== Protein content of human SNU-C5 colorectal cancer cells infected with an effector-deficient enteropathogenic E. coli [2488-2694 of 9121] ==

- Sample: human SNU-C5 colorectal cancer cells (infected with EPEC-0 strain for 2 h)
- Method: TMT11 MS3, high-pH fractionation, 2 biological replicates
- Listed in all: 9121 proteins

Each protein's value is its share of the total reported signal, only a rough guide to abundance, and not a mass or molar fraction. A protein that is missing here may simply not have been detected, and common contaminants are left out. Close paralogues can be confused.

Rank,Gene,Accession,Protein,Matched species,Share (ppm)
2488,TXLNG,Q9NUQ3,Gamma-taxilin,Homo sapiens,100
2489,LAMTOR1,Q6IAA8,Ragulator complex protein LAMTOR1,Homo sapiens,100
2490,TERF2,Q15554,Telomeric repeat-binding factor 2,Homo sapiens,100
2491,MYL12B,O14950,Myosin regulatory light chain 12B,Homo sapiens,100
2492,CCNT1,O60563,Cyclin-T1,Homo sapiens,100
2493,EXOSC9,Q06265,Exosome complex component RRP45,Homo sapiens,100
2494,ETV6,P41212,Transcription factor ETV6,Homo sapiens,99
2495,MT-CO2,P00403,Cytochrome c oxidase subunit 2,Homo sapiens,99
2496,MRPS6,P82932,Small ribosomal subunit protein bS6m,Homo sapiens,99
2497,RPF2,Q9H7B2,Ribosome production factor 2 homolog,Homo sapiens,99
2498,EPS8L1,Q8TE68,Epidermal growth factor receptor kinase substrate 8-like protein 1,Homo sapiens,99
2499,GBE1,Q04446,"1,4-alpha-glucan-branching enzyme",Homo sapiens,99
2500,DUSP12,Q9UNI6,Dual specificity protein phosphatase 12,Homo sapiens,99
2501,ELOA,Q14241,Elongin-A,Homo sapiens,99
2502,DDX49,Q9Y6V7,Probable ATP-dependent RNA helicase DDX49,Homo sapiens,99
2503,PARVA,Q9NVD7,Alpha-parvin,Homo sapiens,99
2504,BUD31,P41223,Protein BUD31 homolog,Homo sapiens,99
2505,NT5C2,P49902,Cytosolic purine 5'-nucleotidase,Homo sapiens,99
2506,SH3GLB1,Q9Y371,Endophilin-B1,Homo sapiens,99
2507,atpA,P0ABB0,ATP synthase subunit alpha,Escherichia coli,99
2508,ACTR8,Q9H981,Actin-related protein 8,Homo sapiens,99
2509,DPF2,Q92785,Zinc finger protein ubi-d4,Homo sapiens,98
2510,PPM1B,O75688,Protein phosphatase 1B,Homo sapiens,98
2511,UBR7,Q8N806,Putative E3 ubiquitin-protein ligase UBR7,Homo sapiens,98
2512,HEATR5B,Q9P2D3,HEAT repeat-containing protein 5B,Homo sapiens,98
2513,MRPS2,Q9Y399,Small ribosomal subunit protein uS2m,Homo sapiens,98
2514,MRPL40,Q9NQ50,Large ribosomal subunit protein mL40,Homo sapiens,98
2515,PTGFRN,Q9P2B2,Prostaglandin F2 receptor negative regulator,Homo sapiens,98
2516,GOPC,Q9HD26,Golgi-associated PDZ and coiled-coil motif-containing protein,Homo sapiens,98
2517,RPLP1,P05386,Large ribosomal subunit protein P1,Homo sapiens,98
2518,CDC40,O60508,Pre-mRNA-processing factor 17,Homo sapiens,98
2519,METTL2B,Q6P1Q9,tRNA N(3)-cytidine methyltransferase METTL2B,Homo sapiens,98
2520,LRRC57,Q8N9N7,Leucine-rich repeat-containing protein 57,Homo sapiens,98
2521,ERGIC3,Q9Y282,Endoplasmic reticulum-Golgi intermediate compartment protein 3,Homo sapiens,98
2522,MMS19,Q96T76,MMS19 nucleotide excision repair protein homolog,Homo sapiens,98
2523,PPAN,Q9NQ55,Suppressor of SWI4 1 homolog,Homo sapiens,98
2524,IRF2BP1,Q8IU81,Interferon regulatory factor 2-binding protein 1,Homo sapiens,97
2525,CUL2,Q13617,Cullin-2,Homo sapiens,97
2526,RNF114,Q9Y508,E3 ubiquitin-protein ligase RNF114,Homo sapiens,97
2527,MAN2B1,O00754,Lysosomal alpha-mannosidase,Homo sapiens,97
2528,IMP4,Q96G21,U3 small nucleolar ribonucleoprotein protein IMP4,Homo sapiens,97
2529,MRPL9,Q9BYD2,Large ribosomal subunit protein bL9m,Homo sapiens,97
2530,NOA1,Q8NC60,Nitric oxide-associated protein 1,Homo sapiens,97
2531,SRPK1,Q96SB4,SRSF protein kinase 1,Homo sapiens,97
2532,HSPBP1,Q9NZL4,Hsp70-binding protein 1,Homo sapiens,97
2533,SHC1,P29353,SHC-transforming protein 1,Homo sapiens,97
2534,POLR1F,Q3B726,DNA-directed RNA polymerase I subunit RPA43,Homo sapiens,97
2535,OGFR,Q9NZT2,Opioid growth factor receptor,Homo sapiens,97
2536,ATP5ME,P56385,"ATP synthase F(0) complex subunit e, mitochondrial",Homo sapiens,96
2537,KCTD12,Q96CX2,BTB/POZ domain-containing protein KCTD12,Homo sapiens,96
2538,CBX1,P83916,Chromobox protein homolog 1,Homo sapiens,96
2539,RPS26,P62854,Small ribosomal subunit protein eS26,Homo sapiens,96
2540,EIF2B3,Q9NR50,Translation initiation factor eIF2B subunit gamma,Homo sapiens,96
2541,GBA1,P04062,Lysosomal acid glucosylceramidase,Homo sapiens,96
2542,ETHE1,O95571,"Persulfide dioxygenase ETHE1, mitochondrial",Homo sapiens,96
2543,ARHGDIB,P52566,Rho GDP-dissociation inhibitor 2,Homo sapiens,96
2544,XRCC4,Q13426,DNA repair protein XRCC4,Homo sapiens,96
2545,POLD2,P49005,DNA polymerase delta subunit 2,Homo sapiens,96
2546,NDRG1,Q92597,Protein NDRG1,Homo sapiens,96
2547,DLGAP4,Q9Y2H0,Disks large-associated protein 4,Homo sapiens,96
2548,UBL4A,P11441,Ubiquitin-like protein 4A,Homo sapiens,96
2549,BCAR1,P56945,Breast cancer anti-estrogen resistance protein 1,Homo sapiens,96
2550,STK24,Q9Y6E0,Serine/threonine-protein kinase 24,Homo sapiens,96
2551,SPG21,Q9NZD8,Maspardin,Homo sapiens,96
2552,RPA3,P35244,Replication protein A 14 kDa subunit,Homo sapiens,96
2553,S100A14,Q9HCY8,Protein S100-A14,Homo sapiens,96
2554,SBF1,O95248,Myotubularin-related protein 5,Homo sapiens,96
2555,CC2D1B,Q5T0F9,Coiled-coil and C2 domain-containing protein 1B,Homo sapiens,96
2556,EXOC6,Q8TAG9,Exocyst complex component 6,Homo sapiens,96
2557,NBN,O60934,Nibrin,Homo sapiens,96
2558,RAB3GAP2,Q9H2M9,Rab3 GTPase-activating protein non-catalytic subunit,Homo sapiens,96
2559,SAAL1,Q96ER3,Protein SAAL1,Homo sapiens,96
2560,CFL2,Q9Y281,Cofilin-2,Homo sapiens,96
2561,ppiD,P0ADY1,Periplasmic chaperone PpiD,Escherichia coli,95
2562,LPCAT1,Q8NF37,Lysophosphatidylcholine acyltransferase 1,Homo sapiens,95
2563,RABL3,Q5HYI8,Rab-like protein 3,Homo sapiens,95
2564,SH3BP4,Q9P0V3,SH3 domain-binding protein 4,Homo sapiens,95
2565,ACAD9,Q9H845,"Complex I assembly factor ACAD9, mitochondrial",Homo sapiens,95
2566,JPT1,Q9UK76,Jupiter microtubule associated homolog 1,Homo sapiens,95
2567,L2HGDH,Q9H9P8,"L-2-hydroxyglutarate dehydrogenase, mitochondrial",Homo sapiens,95
2568,ileS,P00956,Isoleucine--tRNA ligase,Escherichia coli,95
2569,RLIG1,Q8N999,RNA ligase 1,Homo sapiens,95
2570,CHMP7,Q8WUX9,Charged multivesicular body protein 7,Homo sapiens,95
2571,UBXN4,Q92575,UBX domain-containing protein 4,Homo sapiens,95
2572,THG1L,Q9NWX6,Probable tRNA(His) guanylyltransferase,Homo sapiens,95
2573,HS2ST1,Q7LGA3,Heparan sulfate 2-O-sulfotransferase 1,Homo sapiens,95
2574,PCNT,O95613,Pericentrin,Homo sapiens,95
2575,LRATD2,Q96KN1,Protein LRATD2,Homo sapiens,95
2576,MFAP1,P55081,Microfibrillar-associated protein 1,Homo sapiens,95
2577,GULP1,Q9UBP9,PTB domain-containing engulfment adapter protein 1,Homo sapiens,95
2578,DDI2,Q5TDH0,Protein DDI1 homolog 2,Homo sapiens,95
2579,NDUFA2,O43678,NADH dehydrogenase [ubiquinone] 1 alpha subcomplex subunit 2,Homo sapiens,95
2580,PI4K2A,Q9BTU6,Phosphatidylinositol 4-kinase type 2-alpha,Homo sapiens,94
2581,RHOA,P61586,Transforming protein RhoA,Homo sapiens,94
2582,CSTF1,Q05048,Cleavage stimulation factor subunit 1,Homo sapiens,94
2583,NFS1,Q9Y697,Cysteine desulfurase,Homo sapiens,94
2584,MRPS25,P82663,Small ribosomal subunit protein mS25,Homo sapiens,94
2585,CDCA8,Q53HL2,Borealin,Homo sapiens,94
2586,GALNT3,Q14435,Polypeptide N-acetylgalactosaminyltransferase 3,Homo sapiens,94
2587,ECE1,P42892,Endothelin-converting enzyme 1,Homo sapiens,94
2588,OTUD4,Q01804,OTU domain-containing protein 4,Homo sapiens,94
2589,UBR2,Q8IWV8,E3 ubiquitin-protein ligase UBR2,Homo sapiens,94
2590,rplF,P0AG55,Large ribosomal subunit protein uL6,Escherichia coli,94
2591,rpsB,P0A7V0,Small ribosomal subunit protein uS2,Escherichia coli,94
2592,MFN2,O95140,Mitofusin-2,Homo sapiens,94
2593,NEDD1,Q8NHV4,Protein NEDD1,Homo sapiens,94
2594,VPS36,Q86VN1,Vacuolar protein-sorting-associated protein 36,Homo sapiens,94
2595,PRKRA,O75569,Interferon-inducible double-stranded RNA-dependent protein kinase activator A,Homo sapiens,94
2596,WASF2,Q9Y6W5,Actin-binding protein WASF2,Homo sapiens,94
2597,ACTR1A,P61163,Alpha-centractin,Homo sapiens,94
2598,NEDD4L,Q96PU5,E3 ubiquitin-protein ligase NEDD4-like,Homo sapiens,94
2599,CERT1,Q9Y5P4,Ceramide transfer protein,Homo sapiens,94
2600,AVL9,Q8NBF6,Late secretory pathway protein AVL9 homolog,Homo sapiens,94
2601,COX6C,P09669,Cytochrome c oxidase subunit 6C,Homo sapiens,94
2602,CIAO1,O76071,Probable cytosolic iron-sulfur protein assembly protein CIAO1,Homo sapiens,94
2603,TRIM16,O95361,Tripartite motif-containing protein 16,Homo sapiens,94
2604,FAM107B,Q9H098,Protein FAM107B,Homo sapiens,94
2605,MARCKSL1,P49006,MARCKS-related protein,Homo sapiens,94
2606,SLC25A22,Q9H936,Mitochondrial glutamate carrier 1,Homo sapiens,94
2607,OPTN,Q96CV9,Optineurin,Homo sapiens,93
2608,CCNA2,P20248,Cyclin-A2,Homo sapiens,93
2609,ITSN2,Q9NZM3,Intersectin-2,Homo sapiens,93
2610,glnA,P0A9C5,Glutamine synthetase,Escherichia coli,93
2611,SIPA1L3,O60292,Signal-induced proliferation-associated 1-like protein 3,Homo sapiens,93
2612,TNFAIP3,P21580,Tumor necrosis factor alpha-induced protein 3,Homo sapiens,93
2613,GYG1,P46976,Glycogenin-1,Homo sapiens,93
2614,BRD4,O60885,Bromodomain-containing protein 4,Homo sapiens,93
2615,GCLM,P48507,Glutamate--cysteine ligase regulatory subunit,Homo sapiens,93
2616,RETSAT,Q6NUM9,"All-trans-retinol 13,14-reductase",Homo sapiens,93
2617,ATP6V0A1,Q93050,V-type proton ATPase 116 kDa subunit a 1,Homo sapiens,93
2618,FRYL,O94915,Protein furry homolog-like,Homo sapiens,93
2619,FTH1,P02794,Ferritin heavy chain,Homo sapiens,93
2620,NDUFA13,Q9P0J0,NADH dehydrogenase [ubiquinone] 1 alpha subcomplex subunit 13,Homo sapiens,93
2621,COG2,Q14746,Conserved oligomeric Golgi complex subunit 2,Homo sapiens,93
2622,TPM3,P06753,Tropomyosin alpha-3 chain,Homo sapiens,93
2623,INCENP,Q9NQS7,Inner centromere protein,Homo sapiens,93
2624,TUBA1C,Q9BQE3,Tubulin alpha-1C chain,Homo sapiens,93
2625,MED23,Q9ULK4,Mediator of RNA polymerase II transcription subunit 23,Homo sapiens,93
2626,AAGAB,Q6PD74,Alpha- and gamma-adaptin-binding protein p34,Homo sapiens,93
2627,CHTF18,Q8WVB6,Chromosome transmission fidelity protein 18 homolog,Homo sapiens,92
2628,YRDC,Q86U90,Threonylcarbamoyl-AMP synthase,Homo sapiens,92
2629,DDAH2,O95865,Putative hydrolase DDAH2,Homo sapiens,92
2630,MIX23,Q4VC31,Protein MIX23,Homo sapiens,92
2631,ATL2,Q8NHH9,Atlastin-2,Homo sapiens,92
2632,CTSA,P10619,Lysosomal protective protein,Homo sapiens,92
2633,RRP8,O43159,Ribosomal RNA-processing protein 8,Homo sapiens,92
2634,ADIRF,Q15847,Adipogenesis regulatory factor,Homo sapiens,92
2635,ERLEC1,Q96DZ1,Endoplasmic reticulum lectin 1,Homo sapiens,92
2636,POM121C,A8CG34,Nuclear envelope pore membrane protein POM 121C,Homo sapiens,92
2637,TIMM10,P62072,Mitochondrial import inner membrane translocase subunit Tim10,Homo sapiens,92
2638,APOOL,Q6UXV4,MICOS complex subunit MIC27,Homo sapiens,92
2639,ZMYM4,Q5VZL5,Zinc finger MYM-type protein 4,Homo sapiens,92
2640,RABGGTB,P53611,Geranylgeranyl transferase type-2 subunit beta,Homo sapiens,92
2641,LUC7L,Q9NQ29,Putative RNA-binding protein Luc7-like 1,Homo sapiens,92
2642,DCBLD2,Q96PD2,"Discoidin, CUB and LCCL domain-containing protein 2",Homo sapiens,92
2643,RIOX2,Q8IUF8,Ribosomal oxygenase 2,Homo sapiens,92
2644,NDUFS8,O00217,"NADH dehydrogenase [ubiquinone] iron-sulfur protein 8, mitochondrial",Homo sapiens,92
2645,ahpC,P0AE08,Alkyl hydroperoxide reductase C,Escherichia coli,92
2646,RAPGEF6,Q8TEU7,Rap guanine nucleotide exchange factor 6,Homo sapiens,92
2647,SH2D4A,Q9H788,SH2 domain-containing protein 4A,Homo sapiens,92
2648,OCIAD1,Q9NX40,OCIA domain-containing protein 1,Homo sapiens,92
2649,DNAJA3,Q96EY1,"DnaJ homolog subfamily A member 3, mitochondrial",Homo sapiens,92
2650,ATG7,O95352,Ubiquitin-like modifier-activating enzyme ATG7,Homo sapiens,92
2651,FIBP,O43427,Acidic fibroblast growth factor intracellular-binding protein,Homo sapiens,91
2652,CGGBP1,Q9UFW8,CGG triplet repeat-binding protein 1,Homo sapiens,91
2653,UBXN7,O94888,UBX domain-containing protein 7,Homo sapiens,91
2654,RBM12B,Q8IXT5,RNA-binding protein 12B,Homo sapiens,91
2655,MAIP1,Q8WWC4,"m-AAA protease-interacting protein 1, mitochondrial",Homo sapiens,91
2656,FLAD1,Q8NFF5,FAD synthase,Homo sapiens,91
2657,CHEK1,O14757,Serine/threonine-protein kinase Chk1,Homo sapiens,91
2658,PURB,Q96QR8,Transcriptional regulator protein Pur-beta,Homo sapiens,91
2659,rpsE,P0A7W1,Small ribosomal subunit protein uS5,Escherichia coli,91
2660,TRIO,O75962,Triple functional domain protein,Homo sapiens,91
2661,MAPK14,Q16539,Mitogen-activated protein kinase 14,Homo sapiens,91
2662,KPNA3,O00505,Importin subunit alpha-4,Homo sapiens,91
2663,RSBN1L,Q6PCB5,Lysine-specific demethylase RSBN1L,Homo sapiens,91
2664,CORO7,P57737,Coronin-7,Homo sapiens,90
2665,PSMD10,O75832,26S proteasome non-ATPase regulatory subunit 10,Homo sapiens,90
2666,PPCS,Q9HAB8,Phosphopantothenate--cysteine ligase,Homo sapiens,90
2667,NRBP1,Q9UHY1,Nuclear receptor-binding protein,Homo sapiens,90
2668,CHD8,Q9HCK8,Chromodomain-helicase-DNA-binding protein 8,Homo sapiens,90
2669,IPO7,O95373,Importin-7,Homo sapiens,90
2670,CIRBP,Q14011,Cold-inducible RNA-binding protein,Homo sapiens,90
2671,STRN3,Q13033,Striatin-3,Homo sapiens,90
2672,GOLM1,Q8NBJ4,Golgi membrane protein 1,Homo sapiens,90
2673,TRAPPC8,Q9Y2L5,Trafficking protein particle complex subunit 8,Homo sapiens,90
2674,SDE2,Q6IQ49,Splicing regulator SDE2,Homo sapiens,90
2675,NSRP1,Q9H0G5,Nuclear speckle splicing regulatory protein 1,Homo sapiens,90
2676,GOSR1,O95249,Golgi SNAP receptor complex member 1,Homo sapiens,90
2677,TMEM126A,Q9H061,Transmembrane protein 126A,Homo sapiens,90
2678,RNASET2,O00584,Ribonuclease T2,Homo sapiens,90
2679,XPNPEP3,Q9NQH7,Xaa-Pro aminopeptidase 3,Homo sapiens,89
2680,ptsI,P08839,Phosphoenolpyruvate-protein phosphotransferase,Escherichia coli,89
2681,CCDC50,Q8IVM0,Coiled-coil domain-containing protein 50,Homo sapiens,89
2682,RAB3GAP1,Q15042,Rab3 GTPase-activating protein catalytic subunit,Homo sapiens,89
2683,DCUN1D1,Q96GG9,DCN1-like protein 1,Homo sapiens,89
2684,ACP1,P24666,Low molecular weight phosphotyrosine protein phosphatase,Homo sapiens,89
2685,TRMT2A,Q8IZ69,tRNA (uracil-5-)-methyltransferase homolog A,Homo sapiens,89
2686,ERCC3,P19447,General transcription and DNA repair factor IIH helicase/translocase subunit XPB,Homo sapiens,89
2687,LLGL2,Q6P1M3,LLGL scribble cell polarity complex component 2,Homo sapiens,89
2688,HARS2,P49590,"Histidine--tRNA ligase, mitochondrial",Homo sapiens,89
2689,NUMB,P49757,Protein numb homolog,Homo sapiens,89
2690,CCDC22,O60826,Coiled-coil domain-containing protein 22,Homo sapiens,89
2691,CHMP2B,Q9UQN3,Charged multivesicular body protein 2b,Homo sapiens,89
2692,CANT1,Q8WVQ1,Soluble calcium-activated nucleotidase 1,Homo sapiens,89
2693,BOLA2,Q9H3K6,BolA-like protein 2,Homo sapiens,89
2694,ORC2,Q13416,Origin recognition complex subunit 2,Homo sapiens,89